Title: Os08g0492100 Os08g0492100 protein, Oryza sativa

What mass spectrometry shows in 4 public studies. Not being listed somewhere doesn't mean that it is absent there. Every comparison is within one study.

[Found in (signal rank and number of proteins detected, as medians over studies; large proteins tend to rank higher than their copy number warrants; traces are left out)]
• leaf	rank 3300 of 7500 (3 studies, 2700 to 5100)
• shoot (Oryza sativa with Rhizoctonia solani)	rank 2800 of 4300 (1 study)
• shoot	rank 2800 of 4300 (1 study)